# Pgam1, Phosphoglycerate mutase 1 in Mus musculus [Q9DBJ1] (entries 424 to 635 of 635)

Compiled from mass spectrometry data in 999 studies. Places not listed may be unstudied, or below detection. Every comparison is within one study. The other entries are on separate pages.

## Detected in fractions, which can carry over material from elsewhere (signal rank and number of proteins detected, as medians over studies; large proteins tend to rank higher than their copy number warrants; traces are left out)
* Melan-A cells, extracellular vesicles  no. 80 of 830 (1 study)
* MC3T3-E1 cells, matrix vesicles  no. 110 of 1600 (1 study)
* striatum, synaptic membranes  no. 150 of 2700 (2 studies, 140 to 150)
* liver, cytoplasm  no. 240 of 6600 (1 study)
* brain microvessels, microvascular fragments  no. 290 of 9100 (1 study)
* cytotoxic T cells, extracellular vesicles  no. 100 of 1100 (2 studies, 72 to 130)
* brain endothelial cells, culture medium  no. 140 of 2000 (1 study)
* embryonic stem cells, nucleus  no. 230 of 5400 (2 studies, 38 to 420)
* brain, synaptosomes  no. 130 of 1800 (1 study)
* cultured cancer cell lines, extracellular vesicles  no. 120 of 1400 (1 study)
* E0771 LM2 cells, plasma membrane  no. 180 of 3300 (1 study)
* cerebellum, synaptic membranes  no. 170 of 3000 (1 study)
* 8661 pancreatic cancer cells, culture medium  no. 160 of 2600 (1 study)
* Neuro-2a cells, soluble fraction  no. 120 of 1300 (1 study)
* liver, membranes  no. 190 of 3500 (1 study)
* brain, amyloid plaques  no. 81 of 610 (1 study)
* K7M2 cells, extracellular vesicles  no. 91 of 700 (1 study)
* Renca cells, extracellular vesicles  no. 100 of 840 (1 study)
* T-cell blasts, T-cell immunological synaptosomes  no. 200 of 3300 (1 study)
* lung, soluble fraction  no. 150 of 1900 (1 study)
* hippocampus, FACS-sorted mossy fiber synaptosomes  no. 180 of 2400 (1 study)
* HCA1 hepatocellular carcinoma cells, extracellular vesicles  no. 87 of 560 (1 study)
* striatum synaptosomes, synaptosomes  no. 190 of 2500 (1 study)
* spinal cord, insoluble fraction  no. 230 of 3800 (1 study)
* intestinal organoids, mitochondria  no. 200 of 2700 (1 study)
* primary neurons, culture medium  no. 84 of 470 (1 study)
* kidney, nuclear extract  no. 330 of 7200 (1 study)
* striatum, synaptosomes  no. 350 of 7800 (1 study)
* hippocampus, P2 membrane fraction  no. 210 of 2900 (1 study)
* mast cell intracellular traps, secretome  no. 83 of 440 (1 study)
* dermal fibroblasts, culture medium  no. 140 of 1200 (2 studies, 100 to 170)
* kidney, extracted fraction  no. 190 of 2300 (1 study)
* MIN6 cells, extracellular vesicles  no. 130 of 1100 (1 study)
* C2C12 myotubes, culture medium  no. 150 of 1200 (1 study)
* T-cell blasts, exosomes  no. 240 of 3100 (1 study)
* TKE2 cells, extracellular vesicles  no. 150 of 1200 (1 study)
* mast cells, secretome  no. 82 of 340 (1 study)
* 3T3-J2 fibroblasts, culture medium  no. 150 of 1100 (1 study)
* lung, nuclear extract  no. 390 of 7400 (1 study)
* striatum, synaptic mitochondria  no. 150 of 1000 (1 study)
* striatum, crude synaptosomes  no. 140 of 830 (1 study)
* liver, extracellular vesicles  no. 180 of 1400 (1 study)
* reprogrammed hepatocytes, culture medium  no. 200 of 1700 (1 study)
* 4T1 cells, small extracellular vesicles  no. 300 of 3300 (2 studies, 89 to 500)
* B16-F10 cells, extracellular vesicles  no. 200 of 1400 (2 studies, 190 to 210)
* lung, insoluble fraction  no. 240 of 2000 (1 study)
* 4T1 cells, big extracellular vesicles  no. 140 of 620 (1 study)
* testis, 80S ribosomes  no. 200 of 1400 (1 study)
* pancreas, soluble fraction  no. 350 of 4000 (1 study)
* sciatic nerve, myelin  no. 180 of 1000 (1 study)
* brain, peptide fraction (molecular weight cut-off filtrate)  no. 150 of 630 (1 study)
* brain endothelial cells, extracellular vesicles  no. 420 of 4900 (1 study)
* iKras PDAC cells, RNA-bound proteins (OOPS interface)  no. 280 of 2200 (1 study)
* cortical neurons, membranes  no. 270 of 1900 (1 study)
* prefrontal cortex, synaptic membranes  no. 350 of 3100 (1 study)
* dermal microvascular endothelial cells, extracellular vesicles  no. 360 of 3300 (1 study)
* primary hepatocytes, culture medium  no. 350 of 2900 (1 study)
* brain, membranes  no. 400 of 3700 (4 studies, 61 to 1000)
* MC3T3-E1 osteoblasts, extracellular vesicles  no. 170 of 650 (1 study)
* hippocampus, synaptic membranes  no. 360 of 2900 (1 study)
* B16-F1 cells, extracellular vesicles  no. 260 of 1500 (1 study)
* SCLC cells, extracellular vesicles  no. 330 of 2300 (1 study)
* gastrocnemius muscle, soluble fraction  no. 470 of 4300 (1 study)
* induced regulatory T cells, cell surface  no. 360 of 2400 (1 study)
* B16-F1R2 cells, extracellular vesicles  no. 300 of 1500 (1 study)
* brown adipose tissue, mitochondria  no. 420 of 2700 (2 studies, 270 to 580)
* cerebral cortex, synaptic fraction  no. 350 of 1700 (1 study)
* bone marrow-derived macrophages, phagosomes  no. 400 of 2100 (1 study)
* embryonic stem cells, chromatin  no. 520 of 3500 (3 studies, 490 to 660)
* GT1-7 cells, light organelle pellet  no. 540 of 3500 (1 study)
* pluripotent stem cells, chromatin  no. 710 of 5600 (1 study)
* epiblast stem cells, chromatin  no. 640 of 4000 (1 study)
* brain, myelin  no. 410 of 1600 (1 study)
* embryonic stem cells, acid-extracted histones  no. 350 of 1200 (1 study)
* mesothelial cells, membranes  no. 800 of 6000 (1 study)
* small intestinal epithelial cells, membranes  no. 830 of 6400 (1 study)
* bone marrow-derived dendritic cells, phagosomes  no. 520 of 2300 (1 study)
* C2C12 cells, nucleus  no. 890 of 5800 (1 study)
* GT1-7 cells, mitochondria  no. 680 of 3400 (1 study)
* brain, nucleus  no. 650 of 3100 (1 study)
* forebrain, integral membranes  no. 540 of 1900 (1 study)
* liver, extracellular matrix  no. 660 of 2800 (1 study)
* hippocampus, autophagic vesicles  no. 540 of 1800 (1 study)
* embryonic stem cells, nuclear extract  no. 740 of 3200 (2 studies, 410 to 1100)
* lung, extracellular vesicles  no. 780 of 3600 (1 study)
* embryonic stem cells, mitotic chromosomes  no. 730 of 3100 (1 study)
* tail tendon, soluble fraction  no. 670 of 2600 (1 study)
* early differentiated embryonic stem cells, chromatin  no. 880 of 4200 (1 study)
* heart, membranes  no. 1000 of 4900 (1 study)
* skeletal muscle, soluble fraction  no. 880 of 3100 (1 study)
* liver, nuclear extract  no. 1400 of 6500 (1 study)
* hepatic stellate cells, membranes  no. 1100 of 3900 (1 study)

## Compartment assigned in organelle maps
* cytosol  E14TG2a cells, RAW264.7 cells

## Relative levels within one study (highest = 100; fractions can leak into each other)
* telencephalon 100, cerebellum 82, kidney 57, liver 48, down to skeletal muscle 25
* brain 100, liver 53, kidney 48
* kidney 100, spleen 92, thymus 77, lung 32
* cultured microglia 100, BV-2 cells 82, microglia 25
* brain 100, kidney 58, liver 53
* brain 100, kidney 62, stomach 50, large intestine 44, down to skeletal muscle 12
* dorsal spinal cord 100, sciatic nerve 62, paw skin 46, dorsal root ganglion 32
* fractions of neural stem cells: cytosol 100, whole 50, nucleus 6
* fractions of 4T1 cells: large extracellular vesicles 100, 2800 g pellet 76, motile vesicles 74, blebbisomes 54, down to small extracellular vesicles 39

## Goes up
* 3T3-L1 adipocytes differentiated in culture; Lactobacillus reuteri lysate vs untreated, day 2 of differentiation: 1.6-fold (n=4)
* 3T3-L1 adipocytes differentiated in culture; Lactobacillus reuteri lysate vs untreated, day 8 of differentiation: 1.7-fold (n=4)
* amniotic fluid of mouse fetuses; day 17 vs day 15: 3.6-fold (n=3)
* splenic CD23+ B cells from mice, purified and stimulated in vitro; TLR9 ligand added vs none, in wild-type B cells stimulated with anti-IgM and anti-CD40: 1.6-fold (n=4)
* splenic CD23+ B cells from mice, purified and stimulated in vitro; TLR9 ligand added vs none, in Rock1 knockout B cells stimulated with anti-IgM and anti-CD40: 1.6-fold (n=4)
* B cells purified from lymph nodes of adult C57BL/6 mice; anti-CD40 + IL-4 (40 h) vs naive: 1.8-fold (n=3)
* B cells purified from lymph nodes of adult C57BL/6 mice; anti-IgM (40 h) vs naive: 2-fold (n=3)
* B cells purified from lymph nodes of adult C57BL/6 mice; anti-IgM + anti-CD40 (40 h) vs naive: 3-fold (n=3)
* B cells purified from lymph nodes of adult C57BL/6 mice; anti-IgM + anti-CD40 + IL-4 (40 h) vs naive: 2.9-fold (n=3)
* B cells purified from lymph nodes of adult C57BL/6 mice; anti-IgM + IL-4 (40 h) vs naive: 2.8-fold (n=3)
* bone marrow-derived macrophages from mice; LPS (24 h) vs untreated, wild type: 1.9-fold (n=3)
* brain of C57BL/6J mice; 4 weeks vs 1 week of age: 2.6-fold (n=9)
* bronchoalveolar lavage fluid of mice; LPS (48 h) vs unchallenged, wild type mice: 1.6-fold
* crude mitochondrial fraction from brown adipose tissue of adult mice; cold (6 °C) for 7 days vs thermoneutrality (30 °C): 1.7-fold (n=3)
* CD8+ T cells from wild-type mice; CD3/CD28 stimulation for 48 h vs not stimulated, Foxk1 knockout: 1.8-fold (n=4)
* cerebrospinal fluid of mice; A30P alpha-synuclein transgenic vs wild type, at 18 months of age: 5.4-fold (n=6)
* cerebrospinal fluid of mice; 18 months vs 3 months of age, A30P transgenic: 13-fold (n=6)
* mouse embryonic fibroblasts and early iPSC colonies during reprogramming with Yamanaka factors; day 3 vs day 0 of reprogramming, CYLD-deficient: 1.6-fold (n=3)
* mouse E14 embryonic stem cells cultured without feeders; hypoxia (2% O2, 7 days) vs normoxia (20% O2): 1.6-fold (n=2)
* epididymal visceral white adipose tissue of mice; 8 weeks high-fat diet vs 8 weeks regular chow: 1.8-fold (n=5)
* epididymal visceral white adipose tissue of mice; 4 weeks high-fat diet then 4 weeks chow vs 8 weeks regular chow: 1.6-fold (n=5)
* medium conditioned for 24 h by gonadal white adipose tissue adipocytes from high-fat-diet-fed mice; medium from Atg7 knockout adipocytes vs medium from wild type adipocytes, both on high-fat diet: 2.1-fold (n=4)
* heart tissue of mice; Barth syndrome model vs wild type, both given solvent: 2.5-fold (n=3)
* heart of mice fed regular chow or nicotinamide riboside chow; Taz knockout vs wild type, both on regular chow: 2-fold (n=6)
* neutrophils differentiated from mouse Hoxb8 cells for 4 days vs mouse Hoxb8 cell-derived progenitors, before differentiation; day 4 neutrophils vs day 0 progenitors, control cells: 1.5-fold (n=3)
* kidney of C57BL/6J mice; 4 weeks vs 1 week of age: 1.7-fold (n=10)
* liver of C57BL/6N-background mice; Apc/Smad4 intestinal cancer cachexia vs wild-type littermates, females: 1.3-fold (n=2)
* liver of adult C57BL/6 mice; NRF1 knockout vs control: 1.6-fold (n=12)
* cytoplasmic fraction of livers from 3-month-old C57BL/6 mice; hepatocyte-specific Atg7 knockout vs control: 1.6-fold
* distant normal liver tissue of mice with hepatocellular carcinoma; HCC recurrence vs no recurrence: 2-fold (n=7)
* quiescent primary lung fibroblasts from mice, grown to confluence in culture; 450 mOsm/l medium vs 350 mOsm/l control, both at 37 °C: 1.4-fold (n=2)
* tumor interstitial fluid from lungs of adult mice; R3327-5'A cell injection (lung metastases) vs PBS injection: 2.1-fold (n=5)
* matrix vesicles isolated from extracellular matrix of MC3T3-E1 mouse osteoblast cultures; day 21 vs day 7 of osteogenic differentiation: 1.3-fold (n=3)
* CD11b-positive microglia isolated from cerebrum of mice; APP NL-G-F knock-in vs wild type, 12 months old: 1.8-fold (n=3)
* SILAC heavy-labelled mouse MIN6 insulinoma cells; lean-mouse adipocyte EVs (ultracentrifugation) vs vehicle: 1.6-fold (n=4)
* naive CD4+ T cells purified from spleens of mice; 24 h activation with anti-CD3/CD28 vs resting, young mice: 1.6-fold (n=3)
* NIH 3T3 mouse fibroblasts embedded in 3D collagen type I matrices; anoxia vs normoxia, both in soft collagen matrix: 1.6-fold (n=3)
* phagosomes isolated from RAW264.7 mouse macrophages; IFN-γ activation vs resting: 2.7-fold (n=3)
* sorted blood reticulocytes of mice; Maea conditional knockout (Vav1-Cre) vs wild type: 1.5-fold (n=2)
* sciatic nerve of C57BL/6J mice; 14-week-old vs 4-week-old females: 1.5-fold (n=3)
* back skin of adult mice; imiquimod with vehicle gel vs vehicle gel only: 1.5-fold (n=6)
* flow-sorted splenic CD4+ T cells from Plasmodium chabaudi-infected mice at day 6 of infection; activated (CD11a-positive) vs control (CD11a-negative) CD4+ T cells, in wild-type mice: 1.8-fold (n=3)
* flow-sorted splenic CD4+ T cells from Plasmodium chabaudi-infected mice at day 6 of infection; activated (CD11a-positive) vs control (CD11a-negative) CD4+ T cells, in P2rx7 knockout mice: 1.9-fold (n=3)
* subcutaneous white adipose tissue of male C57BL/6J mice; cold (5 °C) vs thermoneutral (30 °C), 3 weeks: 2.5-fold (n=5)
* tears of adult female mice; corneal abrasion (18 h) vs basal, in Pax6+/+ mice: 1.6-fold (n=5)
* tears of adult male mice; corneal abrasion (18 h) vs basal, in Pax6+/- mutant mice: 2.5-fold (n=5)

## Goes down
* C2C12 mouse myoblast cells; Zbed6 knockout vs wild type: 1.6-fold
* primary CD4+ T cells from mice transduced with an empty vector; CD3/CD28 activation for 24 h vs non-stimulated, empty vector: 1.6-fold (n=4)
* primary CD4+ T cells from mice transduced with an empty vector; CD3/CD28 activation for 48 h vs non-stimulated, empty vector: 1.5-fold (n=4)
* activated CD8+ T cells from mice; NAE1 knockout vs wild type: 1.9-fold (n=4)
* cochleae of male BALB/c mice vs cochleae of adult male BALB/c mice; neonatal vs normal-hearing adult: 2.1-fold (n=3)
* EpCAM+ colonic epithelial cells sorted from distal colon of C57BL/6 mice; wild-type C. rodentium-attached cells (6 dpi) vs uninfected: 2.1-fold (n=3)
* EpCAM+ colonic epithelial cells sorted from distal colon of C57BL/6 mice; CRM12 C. rodentium-attached cells (6 dpi) vs uninfected: 2.4-fold (n=3)
* mouse embryonic fibroblasts and early iPSC colonies during reprogramming with Yamanaka factors; CYLD-deficient vs wild-type, day 3 of reprogramming: 2.4-fold (n=3)
* mouse embryonic fibroblasts and early iPSC colonies during reprogramming with Yamanaka factors; CYLD-deficient vs wild-type, day 4 of reprogramming: 2.6-fold (n=3)
* chromatin purified by SPACE from 46C mouse embryonic stem cells; 2i + LIF medium vs serum + LIF medium: 1.8-fold (n=2)
* intestinal epithelial cells isolated from the colon of mice; wild-type Citrobacter rodentium infection vs uninfected: 1.7-fold (n=2)
* kidney of adult mice; unilateral ureteral obstruction vs sham operation: 1.6-fold (n=5)
* oocyte-like cells (mini-oocytes) induced in culture from mouse embryonic stem cells vs fully grown oocytes collected from ovaries of mice; 4F mini-oocytes (day 21) vs in vivo fully grown oocytes: 2.2-fold (n=3)
* sorted male germ cells from mouse testis; zygotene vs leptotene spermatocytes: 1.6-fold (n=3)
* synaptic membrane fraction from striatum of mice; glutamatergic neuron-specific Fbxo7 knockout vs wild type: 1.6-fold (n=3)

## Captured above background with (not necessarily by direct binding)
* biotin-labeled proteins enriched from mouse cerebellum after in vivo photo-proximity labeling with GRID2 nanobody Nb381-DBF and labeling reagent 2; light irradiation (50 mA) vs 0 mA: 2.5-fold (n=2)
* streptavidin pull-downs from cortex of adult mice; Aldh1l1-TurboID astrocyte pull-down vs no-TurboID control pull-down: 4.9-fold (n=5)
* streptavidin pull-downs from cortex of adult mice; Camk2a-TurboID neuron pull-down vs no-TurboID control pull-down: 21-fold (n=3)
* affinity pull-downs from cultured mouse cells; TBK1 pull-down vs GFP alone: 2.7-fold (n=8)
* affinity pull-downs from cultured mouse cells; TUBA4A pull-down vs GFP alone: 3.4-fold (n=8)
* anti-GFP pull-downs from mouse fibroblasts expressing EGFP-tagged bait; EGFP-Fis1 pull-down vs EGFP-OMP25 pull-down: 5.3-fold (n=3)
* streptavidin pull-downs from mouse N2a cells stably expressing myc-APEX2-CCNF; APEX2-CCNF biotinylation with biotin-phenol vs without biotin-phenol: 19-fold (n=3)
* anti-HA lysosome immunoprecipitates from mouse Neuro-2a neuroblastoma cells; TMEM192-3xHA anti-HA LysoIP vs untagged background, cells without human APOE: 6.5-fold (n=3)
* anti-HA lysosome immunoprecipitates from mouse Neuro-2a neuroblastoma cells; TMEM192-3xHA anti-HA LysoIP vs untagged background, cells expressing human APOE3: 9.4-fold (n=3)
* anti-HA lysosome immunoprecipitates from mouse Neuro-2a neuroblastoma cells; TMEM192-3xHA anti-HA LysoIP vs untagged background, cells expressing human APOE4: 8.7-fold (n=3)

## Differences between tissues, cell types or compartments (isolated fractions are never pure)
* extracellular vesicles from mouse 4T1 breast cancer cells; MoVes vs small EVs: 2.1-fold higher (n=3)
* extracellular vesicles from mouse 4T1 breast cancer cells; MoVes vs large EVs: 1.6-fold lower (n=3)
* Mus musculus brain; MDVs vs parental mitochondria, PINK1 wild-type: 14-fold lower (n=3)
* Mus musculus brain; MDVs vs parental mitochondria, PINK1 knockout: 10-fold lower (n=3)
* Mus musculus; brain capillary fraction vs whole brain lysate: 7.7-fold lower (n=4)
* Mus musculus; isolated brain endothelial cells vs full brain tissue: 3.7-fold lower (n=4)
* Mus musculus synaptic membranes; cerebellum vs hippocampus, males: 1.6-fold higher (n=4)
* Mus musculus; secretory progenitors and deep crypt secretory cells vs stem cells: 1.8-fold lower (n=3)
* Mus musculus; GFP-positive interneurons vs GFP-negative cells, both sham: 2-fold lower (n=6)
* Mus musculus; dorsal spinal cord vs dorsal root ganglia: 3.2-fold higher (n=6)
* Mus musculus; kidney vs brain: 2.1-fold lower (n=2)
* Mus musculus; kidney vs brain: 1.7-fold lower (n=2)
* Mus musculus nuclear extract; kidney vs liver, ZT4: 5.4-fold higher (n=3)
* Mus musculus nuclear extract; kidney vs liver, ZT7: 3.8-fold higher (n=3)
* Mus musculus nuclear extract; kidney vs liver, ZT10: 3.3-fold higher (n=3)
* Mus musculus; liver vs brain: 1.9-fold lower (n=2)
* Mus musculus; lung vs kidney: 3.3-fold lower (n=3)
* Mus musculus membranes; lung vs liver: 9.7-fold lower (n=3)
* Mus musculus nuclear extract; lung vs liver, ZT7: 4.8-fold higher (n=3)
* mouse neural stem cells; nucleus vs whole cell input: 9-fold lower (n=4)
* mouse neural stem cells; nucleus vs cytosol: 19-fold lower (n=4)
* Mus musculus; sorted mast cells vs total peritoneal exudate cells: 2.7-fold higher (n=6)
* Mus musculus; preCFU-E vs preMegE, both wild type: 2.4-fold lower (n=3)
* Mus musculus; outer nuclear layer vs photoreceptor segments, in control mice: 1.7-fold lower (n=6)
* Mus musculus; epithelial cell-enriched fraction vs whole jejunum tissue: 1.9-fold lower (n=9)

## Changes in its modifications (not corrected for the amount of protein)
* S118 phosphorylation (Q9DBJ1): mouse Ba/F3 pro-B cells expressing JAK2; ruxolitinib and EPO vs EPO alone, wild-type JAK2: 2-fold higher (n=4)
* S118 phosphorylation (Q9DBJ1): mouse Ba/F3 pro-B cells expressing JAK2 V617F; Ybx1 shRNA knockdown vs non-targeting shRNA: 1.8-fold lower (n=4)
* S118 phosphorylation (Q9DBJ1): quiescent primary lung fibroblasts from mice, grown to confluence in culture; 32 °C vs 37 °C, both in 350 mOsm/l medium: 3.2-fold higher (n=2)
* S14 phosphorylation (Q9DBJ1): mouse 3T3-L1 adipocytes differentiated in culture; chronic insulin vs untreated, both insulin-stimulated: 1.8-fold higher (n=4)
* S14 phosphorylation (Q9DBJ1): brain (anterior left hemisphere) of mice; P301S (PS19) tauopathy model vs wild type: 1.6-fold lower (n=4)
* S31 phosphorylation (Q9DBJ1): mouse NMuMG mammary epithelial cells stably expressing the indicated construct; Fgfr2 lacking exon 18 overexpression vs GFP: 1.6-fold higher (n=4)
* T96 phosphorylation (Q9DBJ1): mouse 3T3-L1 adipocytes differentiated in culture; antimycin A vs untreated, both insulin-stimulated: 3.6-fold higher (n=4)
* Y133 phosphotyrosine (Q9DBJ1): mouse NMuMG mammary epithelial cells stably expressing the indicated construct; Fgfr2 lacking exon 18 vs full-length Fgfr2: 3-fold higher (n=3)
* Y92 phosphorylation (Q9DBJ1): mouse 3T3-L1 adipocytes differentiated in culture; TNF vs untreated, both insulin-stimulated: 2.1-fold lower (n=4)
* Y92 phosphorylation (Q9DBJ1): mouse 3T3-L1 adipocytes differentiated in culture; TNF vs untreated, both unstimulated: 1.7-fold lower (n=4)
* Y92 phosphorylation (Q9DBJ1): mouse Ba/F3 pro-B cells expressing JAK2 V617F; Ybx1 shRNA knockdown vs non-targeting shRNA: 2-fold lower (n=4)
* Y92 phosphorylation (Q9DBJ1): quiescent primary lung fibroblasts from mice, grown to confluence in culture; 450 mOsm/l medium vs 350 mOsm/l control, both at 37 °C: 1.4-fold higher (n=2)
* Y92 phosphorylation (Q9DBJ1): quiescent primary lung fibroblasts from mice, grown to confluence in culture; 32 °C vs 37 °C, both in 350 mOsm/l medium: 1.6-fold lower (n=2)